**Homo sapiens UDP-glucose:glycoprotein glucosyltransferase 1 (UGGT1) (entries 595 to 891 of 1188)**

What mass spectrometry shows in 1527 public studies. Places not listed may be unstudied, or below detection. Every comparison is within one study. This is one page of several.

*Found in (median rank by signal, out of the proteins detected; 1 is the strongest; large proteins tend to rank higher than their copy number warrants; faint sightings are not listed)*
• NT2 cells — #1100 of 6100 (2 studies, 710 to 1500)
• brain organoids (Homo sapiens with Oropouche virus) — #1000 of 5200 (1 study)
• Expi293F cells — #840 of 3400 (1 study)
• activated CD4+ T cells — #840 of 3400 (1 study)
• heart left ventricle — #800 of 3100 (5 studies, 490 to 1200)
• HPAC cells — #710 of 2400 (3 studies, 440 to 820)
• SW480 and SW620 cells — #880 of 3700 (1 study)
• A549 cells (Homo sapiens with Severe acute respiratory syndrome coronavirus 2) — #920 of 4100 (4 studies, 610 to 1700)
• MV4-11 cells — #1200 of 6300 (6 studies, 580 to 2000)
• WPMY-1 cells — #800 of 3100 (1 study)
• HepaRG cells — #680 of 2200 (3 studies, 650 to 990)
• endometrium — #920 of 4000 (1 study)
• neuroblastoma cells — #760 of 2700 (2 studies, 710 to 800)
• ventricular zone — #740 of 2600 (1 study)
• visceral adipose tissue — #700 of 2300 (3 studies, 510 to 820)
• infected red blood cells (Plasmodium falciparum with Homo sapiens) — #640 of 1900 (1 study)
• B cells — #790 of 2900 (3 studies, 360 to 1800)
• induced regulatory T cells — #870 of 3500 (1 study)
• HFE cells — #600 of 1700 (1 study)
• DLD-1 cells — #960 of 4200 (8 studies, middle half 730 to 1100)
• retina — #950 of 4100 (2 studies, 560 to 1300)
• MO3.13 cells — #640 of 1800 (4 studies, 360 to 870)
• AGS cells — #1100 of 5300 (3 studies, 1000 to 1300)
• Huh1 cells — #1100 of 5900 (2 studies, 200 to 2100)
• pancreatic stroma — #670 of 2000 (1 study)
• MIA PaCa-2 cells — #1100 of 5200 (12 studies, middle half 740 to 1400)
• NCI-H292 cells — #670 of 2000 (1 study)
• small airway — #770 of 2600 (1 study)
• ChiPS4 cells — #930 of 3900 (1 study)
• SK-MEL-2 cells — #1200 of 6600 (1 study)
• amnion — #690 of 2100 (1 study)
• HGEK-16 gingival keratinocytes (Homo sapiens with Aggregatibacter aphrophilus with Aggregatibacter actinomycetemcomitans) — #870 of 3300 (1 study)
• kidney — #900 of 3600 (6 studies, 460 to 1600)
• SK-BR-3 cells — #1100 of 5600 (3 studies, 220 to 1600)
• CD8+ T cells — #730 of 2400 (4 studies, 450 to 870)
• NLF cells — #900 of 3600 (1 study)
• hippocampal graft (Homo sapiens with Mus musculus) — #1300 of 7600 (1 study)
• A549-ACE2 cells (Homo sapiens with Severe acute respiratory syndrome coronavirus 2) — #1100 of 5700 (3 studies, 290 to 1600)
• IMR-90 cells — #1300 of 7500 (1 study)
• naive B cells — #880 of 3300 (2 studies, 860 to 890)
• MUTZ-3 cells — #990 of 4200 (1 study)
• KM12SM cells — #1300 of 6700 (1 study)
• SK-MEL-147 cells — #1400 of 8000 (1 study)
• LGG275 astrocytoma cells — #1100 of 5300 (1 study)
• gingival crevicular fluid (Homo sapiens with microbial community) — #760 of 2500 (1 study)
• meninges — #810 of 2800 (2 studies, 610 to 1000)
• HGEK-16 gingival keratinocytes — #850 of 3100 (1 study)
• umbilical artery — #340 of 500 (1 study)
• NCI-H1650 cells — #890 of 3300 (1 study)
• PC-3 and PC-3M cells — #790 of 2600 (1 study)
• liver microtissues — #560 of 1300 (1 study)
• EGI-1 cells — #1200 of 5800 (1 study)
• Caki-1 cells — #640 of 1700 (2 studies, 580 to 700)
• subcutaneous adipose tissue — #860 of 3100 (4 studies, 670 to 1200)
• terminal ileum — #610 of 1500 (1 study)
• aortic smooth muscle cells — #1100 of 5300 (1 study)
• A549-ACE2 cells — #1200 of 5700 (3 studies, 260 to 1600)
• Huh7 cells (Homo sapiens with Poliovirus) — #670 of 1800 (1 study)
• thrombus — #660 of 1800 (2 studies, 220 to 1100)
• ES-2 cells — #1100 of 4800 (1 study)
• ascending colon — #760 of 2300 (1 study)
• MDA-MB-415 cells — #1000 of 4000 (1 study)
• colorectal adenoma — #1200 of 5200 (2 studies, 800 to 1500)
• Purkinje cells — #930 of 3400 (1 study)
• cardiac microtissue — #920 of 3300 (1 study)
• HEK293 cells — #1200 of 5900 (47 studies, middle half 870 to 1700)
• sperm — #1000 of 4000 (7 studies, 230 to 1800)
• iPSC-derived skeletal muscle cells — #550 of 1200 (1 study)
• mobilized peripheral blood CD34+ cells — #1500 of 8300 (1 study)
• colon organoids — #940 of 3300 (3 studies, 160 to 1400)
• dentate gyrus — #1100 of 4900 (1 study)
• urinary bladder — #1100 of 4600 (1 study)
• JSQ-3 cells — #930 of 3300 (1 study)
• LS174T cells — #1100 of 4700 (2 studies, 1000 to 1200)
• RKO cells — #1200 of 5600 (8 studies, middle half 970 to 1300)
• prostate cancer organoids — #1400 of 7100 (1 study)
• WM-266-4 cells — #820 of 2500 (1 study)
• LPS141 cells — #1300 of 6600 (1 study)
• vertebral bone marrow — #460 of 760 (1 study)
• bronchial epithelial cells — #1000 of 3700 (3 studies, 770 to 1200)
• anterior lens capsule — #1200 of 5500 (1 study)
• iPSC-derived midbrain progenitor cells — #1400 of 6700 (1 study)
• CHLA-266 cells — #880 of 2700 (1 study)
• UMRC-2 cells — #820 of 2400 (1 study)
• OVCAR-8 cells — #1300 of 6000 (3 studies, 320 to 1500)
• PL45 cells — #840 of 2500 (1 study)
• jejunal mucosa — #1400 of 6400 (1 study)
• jejunal enterocytes — #1300 of 6200 (1 study)
• BPH1 cells — #680 of 1600 (1 study)
• ileal surface epithelium — #550 of 1100 (1 study)
• mammary xenograft tumor (Homo sapiens with Mus musculus) — #1500 of 8100 (1 study)
• microglia — #1400 of 7200 (1 study)
• K562 cells — #1300 of 6000 (22 studies, middle half 960 to 1900)
• A431 cells — #1400 of 6200 (4 studies, 660 to 1600)
• jejunal enteroids — #1400 of 6700 (1 study)
• menstrual blood-derived mesenchymal stem cells — #620 of 1300 (1 study)
• muscle-tendon tissue — #950 of 3000 (1 study)
• H1792 cells — #940 of 2900 (1 study)
• patient-derived glioblastoma cells — #1100 of 4100 (1 study)
• oral squamous cell carcinoma tissue — #720 of 1700 (1 study)
• HEL cells — #1300 of 5500 (1 study)
• skeletal muscle organoids — #530 of 920 (1 study)
• HEK293T cells — #1300 of 5300 (46 studies, middle half 920 to 1700)
• NCI-H1975 cells — #1300 of 5500 (2 studies, 700 to 1900)
• tonsil — #1100 of 3600 (2 studies, 770 to 1400)
• left ventricle — #1300 of 5000 (5 studies, 750 to 1600)
• perirhinal cortex — #1300 of 4900 (1 study)
• pancreatic tumor stroma — #780 of 1900 (1 study)
• Huh7 cells (Homo sapiens with Zika virus) — #760 of 1800 (1 study)
• SeAx cells — #1100 of 3500 (1 study)
• thyroid — #800 of 1900 (3 studies, 630 to 1100)
• oral squamous cell carcinoma — #1200 of 4600 (1 study)
• cerebral cortex — #1300 of 5500 (4 studies, 1100 to 2100)
• colon cancer cells — #1400 of 6100 (1 study)
• blastocyst — #1400 of 5800 (1 study)
• neurons — #1400 of 5800 (1 study)
• skin — #1100 of 3400 (11 studies, middle half 820 to 1200)
• mammary gland — #560 of 950 (1 study)
• right ventricle myocardium — #940 of 2600 (1 study)
• H1975 cells — #1000 of 3000 (1 study)
• diffuse intrinsic pontine glioma cells — #940 of 2600 (1 study)
• HCT-15 cells — #1400 of 5900 (2 studies, 780 to 2100)
• head and neck squamous cell carcinoma tumor — #1800 of 9200 (1 study)
• BLM cells — #1600 of 7700 (1 study)
• hepatocyte spheroids — #1100 of 3200 (3 studies, 640 to 1200)
• ReN-derived astrocytes — #900 of 2300 (1 study)
• entorhinal cortex — #1300 of 4800 (1 study)
• myocardium — #1000 of 2800 (1 study)
• double-positive cells — #1400 of 5800 (1 study)
• 22Rv1 cells — #1400 of 5100 (8 studies, middle half 940 to 1700)
• spleen — #1100 of 3200 (1 study)
• lymph node — #860 of 2000 (1 study)
• iPSC-derived midbrain dopaminergic neurons — #1600 of 6800 (2 studies, 930 to 2200)
• HCA2 fibroblasts — #860 of 2000 (1 study)
• olfactory mucosa — #1100 of 3300 (1 study)
• MFM223 and MDA-MB-231 cells — #1600 of 6900 (1 study)
• teratoma — #1100 of 3400 (1 study)
• Flp-In 293 cells — #1700 of 7700 (1 study)
• HAP1 cells — #1700 of 7100 (11 studies, middle half 1300 to 1800)
• H292 cells — #810 of 1700 (1 study)
• infrarenal aorta — #960 of 2300 (1 study)
• hematopoietic stem cells — #1200 of 3500 (1 study)
• OMM2.5 cells — #1200 of 3400 (1 study)
• CA1 region of hippocampus — #1500 of 5300 (1 study)
• MOLM-13 cells — #1400 of 4800 (4 studies, 560 to 2000)
• SQ20B cells — #1100 of 3200 (1 study)
• cardiac organoids — #1500 of 5200 (2 studies, 1300 to 1600)
• sputum — #950 of 2200 (2 studies, 760 to 1100)
• kidney organoids — #1300 of 3800 (2 studies, 890 to 1600)
• HD-MB03 cells — #1400 of 4300 (2 studies, 1100 to 1600)
• pheochromocytoma cells — #1200 of 3600 (1 study)
• imBMEP-A cells — #1200 of 3500 (1 study)
• A549-ACE2 cells (Homo sapiens with Severe acute respiratory syndrome-related coronavirus) — #1600 of 5700 (1 study)
• triple-negative breast cancer cells — #990 of 2300 (1 study)
• intestine — #1000 of 2400 (2 studies, 750 to 1300)
• HMEC-1 cells — #1200 of 3300 (1 study)
• prostate — #1000 of 2500 (3 studies, 800 to 1200)
• stem cell-derived islets — #1400 of 4700 (1 study)
• glomerulus — #900 of 1800 (4 studies, 770 to 2000)
• A375R cells — #1600 of 5600 (1 study)
• RD cells (Homo sapiens with Enterovirus A71) — #1100 of 2600 (1 study)
• HEK293T cells (Homo sapiens with Severe acute respiratory syndrome coronavirus 2) — #1500 of 5200 (1 study)
• mural thrombus — #880 of 1700 (1 study)
• carotid atherosclerotic plaque — #1200 of 3000 (2 studies, 570 to 1800)
• appendix — #970 of 2000 (1 study)
• T-REx-293 cells — #1800 of 7100 (2 studies, 1400 to 2300)
• rectal cancer — #1400 of 4000 (1 study)
• LUHMES cells — #1500 of 4700 (2 studies, 900 to 2100)
• iPSC-derived neural stem cells (Homo sapiens with Dengue virus) — #840 of 1500 (1 study)
• glomeruli — #1300 of 3800 (2 studies, 1100 to 1600)
• bile — #980 of 2000 (2 studies, 800 to 1200)
• left ventricle myocardium — #1100 of 2700 (2 studies, 650 to 1600)
• brain — #1500 of 4500 (4 studies, 880 to 1800)
• H1688 cells — #1000 of 2200 (1 study)
• high-grade glioma — #1300 of 3500 (2 studies, 1200 to 1300)
• dorsolateral prefrontal cortex — #1200 of 2800 (1 study)
• bone marrow reticulocytes — #920 of 1700 (1 study)
• aortic valve — #1400 of 3800 (1 study)
• 143B cells — #1500 of 4500 (1 study)
• HPDE cells — #1100 of 2500 (1 study)
• interventricular septum — #1600 of 5400 (1 study)
• skeletal muscle — #1200 of 2700 (11 studies, middle half 850 to 1500)
• A431/CCKBR cells — #1300 of 3500 (1 study)
• Huh7 xenograft tumor (Homo sapiens with Mus musculus) — #1500 of 4400 (1 study)
• H1944 cells — #1200 of 2700 (1 study)
• alveoli — #850 of 1400 (1 study)
• intracellular in epithelial cells (Pseudomonas aeruginosa with Homo sapiens) — #1500 of 4200 (1 study)
• iPSC-derived neural stem cells — #900 of 1500 (1 study)
• colon submucosa/wall — #1300 of 3000 (1 study)
• BE(2)-C cells — #1700 of 5400 (2 studies, 1300 to 2100)
• melanoma tumor — #1200 of 2700 (1 study)
• iPSC-derived cardiomyocyte differentiation culture — #1500 of 4400 (1 study)
• mature scar — #880 of 1400 (1 study)
• intervertebral disc (Homo sapiens with Mycobacterium tuberculosis) — #870 of 1400 (1 study)
• amniotic fluid cells — #1200 of 2700 (1 study)
• iPSC-derived neural stem cells (Homo sapiens with Zika virus) — #910 of 1500 (1 study)
• heart — #1400 of 3500 (4 studies, 260 to 1900)
• OV81.2 cells — #2000 of 7200 (1 study)
• temporal cortex — #1600 of 4800 (2 studies, 1500 to 1800)
• OCI cells — #1300 of 2900 (1 study)
• epidermis of skin equivalent — #1400 of 3700 (1 study)
• HEK293A cells — #1600 of 4400 (1 study)
• telencephalic organoids — #1900 of 5900 (1 study)
• SUIT-2 cells — #1200 of 2300 (2 studies, 1100 to 1200)
• tear fluid — #1200 of 2400 (5 studies, 620 to 2200)
• hippocampus — #1600 of 4200 (3 studies, 1200 to 2100)
• soleus muscle — #1700 of 4700 (2 studies, 1600 to 1800)
• Hs 766T cells — #1200 of 2400 (2 studies, 1100 to 1300)
• LN-18 cells — #1200 of 2300 (1 study)
• SEM cells — #2200 of 8100 (1 study)
• lung alveoli — #1000 of 1700 (1 study)
• duodenum — #900 of 1300 (2 studies, 810 to 990)
• lung airway cells — #960 of 1500 (1 study)
• PANC-1 and stellate cell co-culture — #1100 of 2000 (1 study)
• CHP-212 cells — #1100 of 1900 (1 study)
• B-ALL cells — #1100 of 1800 (1 study)
• differentiated SH-SY5Y cells — #930 of 1300 (1 study)
• right atrial appendage — #1600 of 3900 (1 study)
• ovary — #1500 of 3600 (2 studies, 1400 to 1700)
• esophageal epithelium — #1300 of 2500 (1 study)
• skeletal muscle fibers — #1200 of 2200 (5 studies, 440 to 1400)
• anus — #1300 of 2600 (1 study)
• frontal cortex — #1700 of 3900 (4 studies, 640 to 2500)
• prostate tumor xenograft — #1000 of 1500 (1 study)
• EBC-1 cells — #1900 of 5000 (2 studies, 1100 to 2700)
• frontal lobe — #1500 of 3000 (1 study)
• SCC-25 cells — #1600 of 3300 (1 study)
• stratum corneum — #1700 of 3500 (1 study)
• sensorimotor cortex — #1600 of 3200 (1 study)
• epidermis — #1400 of 2200 (2 studies, 980 to 1700)
• middle temporal gyrus — #1600 of 3200 (1 study)
• epithelial cells — #1500 of 2900 (1 study)
• substantia nigra — #2100 of 5000 (2 studies, 1700 to 2500)
• cerebellum — #1800 of 3700 (4 studies, 560 to 2200)
• SupT1 cells — #1400 of 2300 (1 study)
• alveolar type 2 epithelial cells — #1500 of 2600 (1 study)
• SK-MEL-239 cells — #2100 of 4700 (1 study)
• femoral artery — #1800 of 3600 (1 study)
• temporal lobe — #1900 of 3800 (1 study)
• medulla oblongata — #1700 of 2900 (1 study)
• HSC-6 cells — #1800 of 3200 (1 study)
• olfactory bulb — #1700 of 3000 (2 studies, 1500 to 2000)
• urine — #1500 of 2300 (1 study)
• parietal cortex — #1900 of 3700 (1 study)
• trigeminal ganglion — #1600 of 2300 (1 study)
• SK-N-BE(2)-C cells — #2300 of 4700 (1 study)
• brainstem — #2200 of 4000 (1 study)
• motor cortex — #2000 of 3000 (1 study)
• occipital cortex — #2200 of 3800 (1 study)

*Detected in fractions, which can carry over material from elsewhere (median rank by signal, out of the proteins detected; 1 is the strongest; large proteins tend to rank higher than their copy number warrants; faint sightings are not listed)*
• HepG2 cells, mitochondria — #19 of 1700 (1 study)
• retinal pigment epithelium, mitochondria-enriched fraction — #34 of 4100 (1 study)
• metastatic melanoma tissue, extracellular vesicles — #51 of 6000 (1 study)
• PC-3 cells, membranes — #60 of 4600 (1 study)
• HEK293T cells, REEP5-positive ER membrane vesicles — #54 of 3700 (1 study)
• HEK293T cells, SEC61b-positive ER membrane vesicles — #48 of 1700 (1 study)
• HEK293T cells, microsomes — #110 of 6400 (1 study)
• U2OS cells, mitochondria — #68 of 2100 (1 study)
• fibroblasts, organelles — #130 of 6700 (1 study)
• fibroblasts, organelles (Homo sapiens with Murine respirovirus) — #140 of 6700 (1 study)
• fibroblasts, nucleus (Homo sapiens with Murine respirovirus) — #180 of 6600 (1 study)
• fibroblasts, nucleus — #190 of 6600 (1 study)
• Huh7 cells, cytoplasm — #180 of 5700 (1 study)
• DOK cells, migrasomes — #130 of 2300 (1 study)
• NB-EBC1 cells, plasma membrane — #190 of 5000 (1 study)
• pancreatic cancer cell lines, cell surface — #170 of 3600 (1 study)
• adipocytes, mitochondria — #130 of 2000 (1 study)
• liver, microsomes — #180 of 3800 (1 study)
• Caco-2 cells, culture medium — #140 of 2200 (1 study)
• K562 cells, mitochondria — #170 of 3100 (1 study)
• plasma cells, cell surface — #190 of 3500 (1 study)
• MCF7 cells, membrane and organelle fraction — #160 of 1800 (1 study)
• HBEC34-KT cells, culture medium — #280 of 5000 (1 study)
• Caco-2 cells, membranes — #200 of 2600 (1 study)
• SW1573 cells, culture medium — #130 of 970 (1 study)
• ASC52telo cells, extracellular vesicles — #250 of 3700 (1 study)
• glioblastoma cells, culture medium — #200 of 2300 (1 study)
• N/TERT keratinocytes, cell surface — #260 of 2800 (1 study)
• SH-SY5Y cells, mitochondria — #270 of 3000 (1 study)
• HEK293T cells, FUS droplets — #250 of 2400 (1 study)
• skin, amyloid fibril extract — #220 of 1900 (1 study)
• SK-BR-3 cells, membranes — #260 of 2500 (1 study)
• placenta, culture medium — #100 of 360 (1 study)
• SH-SY5Y cells, extracellular neuromelanin-like granules — #240 of 1900 (1 study)
• engineered vascular tissue, ECM-enriched extract (guanidine) — #490 of 7800 (1 study)
• cancer-associated fibroblasts, culture medium — #360 of 4100 (1 study)
• virions (Human betaherpesvirus 5 with Homo sapiens) — #270 of 2300 (2 studies, 240 to 310)
• SUP-B15 cells, cell surface — #280 of 2300 (1 study)
• iPSC-derived cortical neurons, insoluble fraction — #340 of 3200 (1 study)
• trophectoderm stem cells, cell surface — #190 of 1000 (1 study)
• NCI-H358 cells in decellularized lung scaffold, extracellular matrix extract (Homo sapiens with Rattus norvegicus) — #330 of 3000 (1 study)
• glioblastoma cells, mitochondria-associated membranes — #520 of 7500 (1 study)
• engineered vascular tissue, soluble extract — #550 of 8100 (1 study)
• kidney organoids, cellular fraction — #400 of 4100 (1 study)
• trophectoderm stem cells, nanovesicles — #280 of 2100 (1 study)
• red blood cells, membranes — #210 of 1100 (1 study)
• HCT116 cells, membranes — #400 of 3800 (1 study)
• K562 cells, lysosomes — #420 of 3700 (1 study)